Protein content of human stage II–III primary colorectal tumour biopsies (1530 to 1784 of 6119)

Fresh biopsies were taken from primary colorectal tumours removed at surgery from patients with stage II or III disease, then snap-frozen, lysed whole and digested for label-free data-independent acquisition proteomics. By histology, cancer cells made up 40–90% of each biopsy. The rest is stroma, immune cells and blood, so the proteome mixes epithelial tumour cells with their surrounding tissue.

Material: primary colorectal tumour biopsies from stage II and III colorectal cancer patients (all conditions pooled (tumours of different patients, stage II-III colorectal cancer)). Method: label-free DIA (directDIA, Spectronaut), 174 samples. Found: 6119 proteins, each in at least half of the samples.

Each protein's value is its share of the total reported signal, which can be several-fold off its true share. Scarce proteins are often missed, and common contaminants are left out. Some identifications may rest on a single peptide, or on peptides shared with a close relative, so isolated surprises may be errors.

NCKAP1 (Nck-associated protein 1) [Q9Y2A7]: 0.014%; SERPINF1 (Pigment epithelium-derived factor) [P36955]: 0.014%; PRR12 (Proline-rich protein 12) [Q9ULL5]: 0.014%; VPS37C (Vacuolar protein sorting-associated protein 37C) [A5D8V6]: 0.014%; RPF2 (Ribosome production factor 2 homolog) [Q9H7B2]: 0.014%; ALDH5A1 (Succinate-semialdehyde dehydrogenase, mitochondrial) [P51649]: 0.014%; GTF2I (General transcription factor II-I) [P78347]: 0.014%; CARS1 (Cysteine--tRNA ligase, cytoplasmic) [P49589]: 0.014%; NECAP1 (Adaptin ear-binding coat-associated protein 1) [Q8NC96]: 0.014%; AACS (Acetoacetyl-CoA synthetase) [Q86V21]: 0.014%; COMT (Catechol O-methyltransferase) [P21964]: 0.014%; GMPPB (Mannose-1-phosphate guanylyltransferase catalytic subunit beta) [Q9Y5P6]: 0.014%; PLG (Plasminogen) [P00747]: 0.014%; QDPR (Dihydropteridine reductase) [P09417]: 0.014%; CISD2 (CDGSH iron-sulfur domain-containing protein 2) [Q8N5K1]: 0.014%; ADAR (Double-stranded RNA-specific adenosine deaminase) [P55265]: 0.014%.
SDHA (Succinate dehydrogenase [ubiquinone] flavoprotein subunit, mitochondrial) [P31040]: 0.014%; USP9X (Ubiquitin carboxyl-terminal hydrolase 9X) [Q93008]: 0.014%; GOT1 (Aspartate aminotransferase, cytoplasmic) [P17174]: 0.014%; PDXK (Pyridoxal kinase) [O00764]: 0.014%; ACAA1 (3-ketoacyl-CoA thiolase, peroxisomal) [P09110]: 0.014%; MACF1 (Microtubule-actin cross-linking factor 1, isoforms 1/2/3/4/5) [Q9UPN3]: 0.014%; EIF4A3 (Eukaryotic initiation factor 4A-III) [P38919]: 0.014%; CDC42EP1 (Cdc42 effector protein 1) [Q00587]: 0.014%; SH3BGRL3 (SH3 domain-binding glutamic acid-rich-like protein 3) [Q9H299]: 0.014%; COTL1 (Coactosin-like protein) [Q14019]: 0.014%; GPHN (Gephyrin) [Q9NQX3]: 0.014%; ARFGEF2 (Brefeldin A-inhibited guanine nucleotide-exchange protein 2) [Q9Y6D5]: 0.014%; MCAM (Cell surface glycoprotein MUC18) [P43121]: 0.014%; PFKM (ATP-dependent 6-phosphofructokinase, muscle type) [P08237]: 0.014%; MVD (Diphosphomevalonate decarboxylase) [P53602]: 0.014%; S100A4 (Protein S100-A4) [P26447]: 0.014%.
TOMM70 (Mitochondrial import receptor subunit TOM70) [O94826]: 0.014%; SURF1 (Surfeit locus protein 1) [Q15526]: 0.014%; IK (Protein Red) [Q13123]: 0.014%; ANKRD22 (Ankyrin repeat domain-containing protein 22) [Q5VYY1]: 0.014%; TPP2 (Tripeptidyl-peptidase 2) [P29144]: 0.014%; MTA2 (Metastasis-associated protein MTA2) [O94776]: 0.014%; MRPS16 (Small ribosomal subunit protein bS16m) [Q9Y3D3]: 0.014%; SARNP (SAP domain-containing ribonucleoprotein) [P82979]: 0.014%; FBL (rRNA 2'-O-methyltransferase fibrillarin) [P22087]: 0.014%; KCNN4 (Intermediate conductance calcium-activated potassium channel protein 4) [O15554]: 0.014%; SNX6 (Sorting nexin-6) [Q9UNH7]: 0.014%; RETN (Resistin) [Q9HD89]: 0.014%; FBXO22 (F-box only protein 22) [Q8NEZ5]: 0.014%; COL8A1 (Collagen alpha-1(VIII) chain) [P27658]: 0.014%; AHSG (Alpha-2-HS-glycoprotein) [P02765]: 0.014%; RPS6KA3 (Ribosomal protein S6 kinase alpha-3) [P51812]: 0.014%.
HIGD1A (HIG1 domain family member 1A, mitochondrial) [Q9Y241]: 0.014%; TMT1A (Thiol S-methyltransferase TMT1A) [Q9H8H3]: 0.014%; MRPL19 (Large ribosomal subunit protein bL19m) [P49406]: 0.014%; PSMD6 (26S proteasome non-ATPase regulatory subunit 6) [Q15008]: 0.014%; ITGA1 (Integrin alpha-1) [P56199]: 0.014%; EDC4 (Enhancer of mRNA-decapping protein 4) [Q6P2E9]: 0.014%; UQCRH (Cytochrome b-c1 complex subunit 6, mitochondrial) [P07919]: 0.014%; PCYT1A (Choline-phosphate cytidylyltransferase A) [P49585]: 0.014%; TUBB1 (Tubulin beta-1 chain) [Q9H4B7]: 0.014%; GDPGP1 (GDP-D-glucose phosphorylase 1) [Q6ZNW5]: 0.014%; RDH11 (Retinol dehydrogenase 11) [Q8TC12]: 0.014%; UAP1 (UDP-N-acetylhexosamine pyrophosphorylase) [Q16222]: 0.014%; WDR5 (WD repeat-containing protein 5) [P61964]: 0.014%; HNRNPL (Heterogeneous nuclear ribonucleoprotein L) [P14866]: 0.014%; TOR1A (Torsin-1A) [O14656]: 0.014%; ERMP1 (Endoplasmic reticulum metallopeptidase 1) [Q7Z2K6]: 0.014%.
BLVRB (Flavin reductase (NADPH)) [P30043]: 0.014%; NCEH1 (Neutral cholesterol ester hydrolase 1) [Q6PIU2]: 0.014%; HSDL2 (Hydroxysteroid dehydrogenase-like protein 2) [Q6YN16]: 0.014%; SRP72 (Signal recognition particle subunit SRP72) [O76094]: 0.014%; LAMP2 (Lysosome-associated membrane glycoprotein 2) [P13473]: 0.014%; PDE4DIP (Myomegalin) [Q5VU43]: 0.014%; VPS45 (Vacuolar protein sorting-associated protein 45) [Q9NRW7]: 0.014%; DPEP1 (Dipeptidase 1) [P16444]: 0.014%; GALNT3 (Polypeptide N-acetylgalactosaminyltransferase 3) [Q14435]: 0.014%; GALNT4 (Polypeptide N-acetylgalactosaminyltransferase 4) [Q8N4A0]: 0.014%; EHD2 (EH domain-containing protein 2) [Q9NZN4]: 0.014%; CTTN (Src substrate cortactin) [Q14247]: 0.014%; EEF1E1 (Eukaryotic translation elongation factor 1 epsilon-1) [O43324]: 0.014%; GPR89A/GPR89B (Golgi pH regulator A) [B7ZAQ6]: 0.014%; SLK (STE20-like serine/threonine-protein kinase) [Q9H2G2]: 0.014%; MORC3 (MORC family CW-type zinc finger protein 3) [Q14149]: 0.014%.
HEBP2 (Heme-binding protein 2) [Q9Y5Z4]: 0.014%; ETFDH (Electron transfer flavoprotein-ubiquinone oxidoreductase, mitochondrial) [Q16134]: 0.014%; PSMD1 (26S proteasome non-ATPase regulatory subunit 1) [Q99460]: 0.014%; MRPS17 (Small ribosomal subunit protein uS17m) [Q9Y2R5]: 0.014%; HNRNPH1 (Heterogeneous nuclear ribonucleoprotein H) [P31943]: 0.014%; TMEM143 (Transmembrane protein 143) [Q96AN5]: 0.014%; AHCYL1 (S-adenosylhomocysteine hydrolase-like protein 1) [O43865]: 0.014%; IWS1 (Protein IWS1 homolog) [Q96ST2]: 0.014%; SGTA (Small glutamine-rich tetratricopeptide repeat-containing protein alpha) [O43765]: 0.014%; HAT1 (Histone acetyltransferase type B catalytic subunit) [O14929]: 0.014%; SFXN1 (Sideroflexin-1) [Q9H9B4]: 0.014%; ANP32E (Acidic leucine-rich nuclear phosphoprotein 32 family member E) [Q9BTT0]: 0.014%; CYP51A1 (Lanosterol 14-alpha demethylase) [Q16850]: 0.014%; MVB12A (Multivesicular body subunit 12A) [Q96EY5]: 0.014%; LRPAP1 (Alpha-2-macroglobulin receptor-associated protein) [P30533]: 0.014%; AP3D1 (AP-3 complex subunit delta-1) [O14617]: 0.014%.
SRSF5 (Serine/arginine-rich splicing factor 5) [Q13243]: 0.014%; SNX3 (Sorting nexin-3) [O60493]: 0.014%; COL5A2 (Collagen alpha-2(V) chain) [P05997]: 0.014%; MYO6 (Unconventional myosin-VI) [Q9UM54]: 0.014%; GRK2 (Beta-adrenergic receptor kinase 1) [P25098]: 0.013%; PIGK (GPI-anchor transamidase) [Q92643]: 0.013%; KTN1 (Kinectin) [Q86UP2]: 0.013%; HSD17B8 ((3R)-3-hydroxyacyl-CoA dehydrogenase) [Q92506]: 0.013%; GNA13 (Guanine nucleotide-binding protein subunit alpha-13) [Q14344]: 0.013%; EPPK1 (Epiplakin) [P58107]: 0.013%; BCS1L (Mitochondrial chaperone BCS1) [Q9Y276]: 0.013%; RRP12 (RRP12-like protein) [Q5JTH9]: 0.013%; DPP8 (Dipeptidyl peptidase 8) [Q6V1X1]: 0.013%; PPME1 (Protein phosphatase methylesterase 1) [Q9Y570]: 0.013%; FLVCR1 (Choline/ethanolamine transporter FLVCR1) [Q9Y5Y0]: 0.013%; MTHFD2 (Bifunctional methylenetetrahydrofolate dehydrogenase/cyclohydrolase, mitochondrial) [P13995]: 0.013%.
MRPS23 (Small ribosomal subunit protein mS23) [Q9Y3D9]: 0.013%; AFG3L2 (Mitochondrial inner membrane m-AAA protease component AFG3L2) [Q9Y4W6]: 0.013%; U2SURP (U2 snRNP-associated SURP motif-containing protein) [O15042]: 0.013%; UNC13B (Protein unc-13 homolog B) [O14795]: 0.013%; STX16 (Syntaxin-16) [O14662]: 0.013%; DPP7 (Dipeptidyl peptidase 2) [Q9UHL4]: 0.013%; HPCAL1 (Hippocalcin-like protein 1) [P37235]: 0.013%; RNF40 (E3 ubiquitin-protein ligase BRE1B) [O75150]: 0.013%; RTL5 (Retrotransposon Gag-like protein 5) [Q5HYW3]: 0.013%; LRWD1 (Leucine-rich repeat and WD repeat-containing protein 1) [Q9UFC0]: 0.013%; GGCT (Gamma-glutamylcyclotransferase) [O75223]: 0.013%; CLPX (ATP-dependent clpX-like chaperone, mitochondrial) [O76031]: 0.013%; CNOT1 (CCR4-NOT transcription complex subunit 1) [A5YKK6]: 0.013%; HINT3 (Adenosine 5'-monophosphoramidase HINT3) [Q9NQE9]: 0.013%; AGR3 (Anterior gradient protein 3) [Q8TD06]: 0.013%; SLC25A10 (Mitochondrial dicarboxylate carrier) [Q9UBX3]: 0.013%.
PUM1 (Pumilio homolog 1) [Q14671]: 0.013%; DYNC1LI2 (Cytoplasmic dynein 1 light intermediate chain 2) [O43237]: 0.013%; PSMD13 (26S proteasome non-ATPase regulatory subunit 13) [Q9UNM6]: 0.013%; RALB (Ras-related protein Ral-B) [P11234]: 0.013%; DHX35 (Probable ATP-dependent RNA helicase DHX35) [Q9H5Z1]: 0.013%; SMC3 (Structural maintenance of chromosomes protein 3) [Q9UQE7]: 0.013%; DAZAP1 (DAZ-associated protein 1) [Q96EP5]: 0.013%; AP1G1 (AP-1 complex subunit gamma-1) [O43747]: 0.013%; PREB (Guanine nucleotide-exchange factor SEC12) [Q9HCU5]: 0.013%; EDC3 (Enhancer of mRNA-decapping protein 3) [Q96F86]: 0.013%; ARHGEF1 (Rho guanine nucleotide exchange factor 1) [Q92888]: 0.013%; MOB1B/MOB1A (MOB kinase activator 1B) [Q7L9L4]: 0.013%; SACM1L (Phosphatidylinositol-3-phosphatase SAC1) [Q9NTJ5]: 0.013%; GLYR1 (Cytokine-like nuclear factor N-PAC) [Q49A26]: 0.013%; ANP32A (Acidic leucine-rich nuclear phosphoprotein 32 family member A) [P39687]: 0.013%; IGHV3-7 (Immunoglobulin heavy variable 3-7) [P01780]: 0.013%.
ACY1 (Aminoacylase-1) [Q03154]: 0.013%; XRCC1 (DNA repair protein XRCC1) [P18887]: 0.013%; ATP6V0A1 (V-type proton ATPase 116 kDa subunit a 1) [Q93050]: 0.013%; DDX6 (Probable ATP-dependent RNA helicase DDX6) [P26196]: 0.013%; RAB21 (Ras-related protein Rab-21) [Q9UL25]: 0.013%; HMGA1 (High mobility group protein HMG-I/HMG-Y) [P17096]: 0.013%; LSM5 (U6 snRNA-associated Sm-like protein LSm5) [Q9Y4Y9]: 0.013%; ITGA6 (Integrin alpha-6) [P23229]: 0.013%; PMPCA (Mitochondrial-processing peptidase subunit alpha) [Q10713]: 0.013%; MCM2 (DNA replication licensing factor MCM2) [P49736]: 0.013%; PFKFB2 (6-phosphofructo-2-kinase/fructose-2,6-bisphosphatase 2) [O60825]: 0.013%; CPSF7 (Cleavage and polyadenylation specificity factor subunit 7) [Q8N684]: 0.013%; APOO (MICOS complex subunit MIC26) [Q9BUR5]: 0.013%; PRPF31 (U4/U6 small nuclear ribonucleoprotein Prp31) [Q8WWY3]: 0.013%; AIP (AH receptor-interacting protein) [O00170]: 0.013%; SEPTIN11 (Septin-11) [Q9NVA2]: 0.013%.
DTX3L (E3 ubiquitin-protein ligase DTX3L) [Q8TDB6]: 0.013%; FBP2 (Fructose-1,6-bisphosphatase isozyme 2) [O00757]: 0.013%; UNC13D (Protein unc-13 homolog D) [Q70J99]: 0.013%; NOB1 (RNA-binding protein NOB1) [Q9ULX3]: 0.013%; GTPBP4 (GTP-binding protein 4) [Q9BZE4]: 0.013%; MINPP1 (Multiple inositol polyphosphate phosphatase 1) [Q9UNW1]: 0.013%; RPRD1B (Regulation of nuclear pre-mRNA domain-containing protein 1B) [Q9NQG5]: 0.013%; CTPS2 (CTP synthase 2) [Q9NRF8]: 0.013%; PPFIBP1 (Liprin-beta-1) [Q86W92]: 0.013%; IMPDH2 (Inosine-5'-monophosphate dehydrogenase 2) [P12268]: 0.013%; CLUH (Clustered mitochondria protein homolog) [O75153]: 0.013%; NOP9 (Nucleolar protein 9) [Q86U38]: 0.013%; ALCAM (CD166 antigen) [Q13740]: 0.013%; TACO1 (Translational activator of cytochrome c oxidase 1) [Q9BSH4]: 0.013%; PDS5B (Sister chromatid cohesion protein PDS5 homolog B) [Q9NTI5]: 0.013%; DYNC1I2 (Cytoplasmic dynein 1 intermediate chain 2) [Q13409]: 0.013%.
GPS1 (COP9 signalosome complex subunit 1) [Q13098]: 0.013%; VPS29 (Vacuolar protein sorting-associated protein 29) [Q9UBQ0]: 0.013%; TPMT (Thiopurine S-methyltransferase) [P51580]: 0.013%; SF3A1 (Splicing factor 3A subunit 1) [Q15459]: 0.013%; HLA-DRB1 (HLA class II histocompatibility antigen, DRB1 beta chain) [P01911]: 0.013%; SNX12 (Sorting nexin-12) [Q9UMY4]: 0.013%; ARHGEF10L (Rho guanine nucleotide exchange factor 10-like protein) [Q9HCE6]: 0.013%; CACNA2D1 (Voltage-dependent calcium channel subunit alpha-2/delta-1) [P54289]: 0.013%; STMN2 (Stathmin-2) [Q93045]: 0.013%; RAB32 (Ras-related protein Rab-32) [Q13637]: 0.013%; SRXN1 (Sulfiredoxin-1) [Q9BYN0]: 0.013%; ARPP19 (cAMP-regulated phosphoprotein 19) [P56211]: 0.013%; PFDN6 (Prefoldin subunit 6) [O15212]: 0.013%; FIP1L1 (Pre-mRNA 3'-end-processing factor FIP1) [Q6UN15]: 0.013%; ITPK1 (Inositol-tetrakisphosphate 1-kinase) [Q13572]: 0.013%; STK39 (STE20/SPS1-related proline-alanine-rich protein kinase) [Q9UEW8]: 0.013%.
PEX11B (Peroxisomal membrane protein 11B) [O96011]: 0.013%; ARID3A (AT-rich interactive domain-containing protein 3A) [Q99856]: 0.013%; MTHFD1L (Monofunctional C1-tetrahydrofolate synthase, mitochondrial) [Q6UB35]: 0.013%; NDUFA10 (NADH dehydrogenase [ubiquinone] 1 alpha subcomplex subunit 10, mitochondrial) [O95299]: 0.013%; IDH3G (Isocitrate dehydrogenase [NAD] subunit gamma, mitochondrial) [P51553]: 0.013%; RAB27A (Ras-related protein Rab-27A) [P51159]: 0.013%; PARP4 (Protein mono-ADP-ribosyltransferase PARP4) [Q9UKK3]: 0.013%; MRPL41 (Large ribosomal subunit protein mL41) [Q8IXM3]: 0.013%; AK3 (GTP:AMP phosphotransferase AK3, mitochondrial) [Q9UIJ7]: 0.013%; SPRYD4 (SPRY domain-containing protein 4) [Q8WW59]: 0.013%; TBXAS1 (Thromboxane-A synthase) [P24557]: 0.013%; LCLAT1 (Lysocardiolipin acyltransferase 1) [Q6UWP7]: 0.013%; MRPL45 (Large ribosomal subunit protein mL45) [Q9BRJ2]: 0.013%; PLXDC2 (Plexin domain-containing protein 2) [Q6UX71]: 0.013%; AP1G2 (AP-1 complex subunit gamma-like 2) [O75843]: 0.013%; NCF4 (Neutrophil cytosol factor 4) [Q15080]: 0.013%.
ENTPD1 (Ectonucleoside triphosphate diphosphohydrolase 1) [P49961]: 0.013%; COASY (Bifunctional coenzyme A synthase) [Q13057]: 0.013%; OCIAD2 (OCIA domain-containing protein 2) [Q56VL3]: 0.013%; NAE1 (NEDD8-activating enzyme E1 regulatory subunit) [Q13564]: 0.013%; DNM2 (Dynamin-2) [P50570]: 0.013%; ENTPD6 (Ectonucleoside triphosphate diphosphohydrolase 6) [O75354]: 0.013%; PRAF2 (PRA1 family protein 2) [O60831]: 0.013%; RPL35A (Large ribosomal subunit protein eL33) [P18077]: 0.013%; WBP2 (WW domain-binding protein 2) [Q969T9]: 0.013%; UBAP2L (Ubiquitin-associated protein 2-like) [Q14157]: 0.012%; NCBP1 (Nuclear cap-binding protein subunit 1) [Q09161]: 0.012%; TNFAIP2 (Tumor necrosis factor alpha-induced protein 2) [Q03169]: 0.012%; LANCL1 (Glutathione S-transferase LANCL1) [O43813]: 0.012%; UBTF (Nucleolar transcription factor 1) [P17480]: 0.012%; TRA2B (Transformer-2 protein homolog beta) [P62995]: 0.012%; RABL6 (Rab-like protein 6) [Q3YEC7]: 0.012%.
EML2 (Echinoderm microtubule-associated protein-like 2) [O95834]: 0.012%; FLOT2 (Flotillin-2) [Q14254]: 0.012%; GPAA1 (GPI-anchor transamidase component GPAA1) [O43292]: 0.012%; EPHA8 (Ephrin type-A receptor 8) [P29322]: 0.012%; COL18A1 (Collagen alpha-1(XVIII) chain) [P39060]: 0.012%; RMDN1 (Regulator of microtubule dynamics protein 1) [Q96DB5]: 0.012%; GAA (Lysosomal alpha-glucosidase) [P10253]: 0.012%; TFG (Protein TFG) [Q92734]: 0.012%; S100A16 (Protein S100-A16) [Q96FQ6]: 0.012%; TSPAN1 (Tetraspanin-1) [O60635]: 0.012%; PDCD4 (Programmed cell death protein 4) [Q53EL6]: 0.012%; GCN1 (Stalled ribosome sensor GCN1) [Q92616]: 0.012%; HEXA (Beta-hexosaminidase subunit alpha) [P06865]: 0.012%; PGM5 (Phosphoglucomutase-like protein 5) [Q15124]: 0.012%; PRKDC (DNA-dependent protein kinase catalytic subunit) [P78527]: 0.012%; ITGB2 (Integrin beta-2) [P05107]: 0.012%.
GPX2 (Glutathione peroxidase 2) [P18283]: 0.012%; IDH3A (Isocitrate dehydrogenase [NAD] subunit alpha, mitochondrial) [P50213]: 0.012%; PITHD1 (PITH domain-containing protein 1) [Q9GZP4]: 0.012%; HSPBP1 (Hsp70-binding protein 1) [Q9NZL4]: 0.012%; GPNMB (Transmembrane glycoprotein NMB) [Q14956]: 0.012%; SLC25A19 (Mitochondrial thiamine pyrophosphate carrier) [Q9HC21]: 0.012%; ARFGAP2 (ADP-ribosylation factor GTPase-activating protein 2) [Q8N6H7]: 0.012%; MSH2 (DNA mismatch repair protein Msh2) [P43246]: 0.012%; FABP6 (Gastrotropin) [P51161]: 0.012%; CSTF3 (Cleavage stimulation factor subunit 3) [Q12996]: 0.012%; ATL3 (Atlastin-3) [Q6DD88]: 0.012%; PBDC1 (Protein PBDC1) [Q9BVG4]: 0.012%; CDC42EP4 (Cdc42 effector protein 4) [Q9H3Q1]: 0.012%; PTGR1 (Prostaglandin reductase 1) [Q14914]: 0.012%; EMD (Emerin) [P50402]: 0.012%.